Arabidopsis thaliana At3g20650 – mRNA cap guanine-N(7) methyltransferase 1

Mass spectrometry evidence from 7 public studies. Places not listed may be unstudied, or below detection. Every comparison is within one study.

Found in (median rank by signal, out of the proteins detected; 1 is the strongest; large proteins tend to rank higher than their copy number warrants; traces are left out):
seedling	rank 3300 of 5400 (2 studies, 3300 to 3400)
root	rank 4200 of 6200 (2 studies, 3200 to 5200)

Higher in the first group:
nitrogen starvation vs control with nitrogen, in atg5 knockout, in Arabidopsis thaliana plants: quantified only in atg5 N starvation (n=4)

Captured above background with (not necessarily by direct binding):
PININ-TurboID vs TurboID-YFP control, in streptavidin pull-downs from 10-day-old Arabidopsis thaliana seedlings: quantified only in PININ-TurboID (n=3)
RSB-TurboID pull-down vs YFP-TurboID control, in streptavidin pull-downs from biotin-treated Arabidopsis thaliana seedlings expressing TurboID fusions: quantified only in RSB-TD (n=3)
DXO1-TurboID pull-down vs YFP-TurboID control, in streptavidin pull-downs from biotin-treated Arabidopsis thaliana seedlings expressing TurboID fusions: 410-fold (n=3)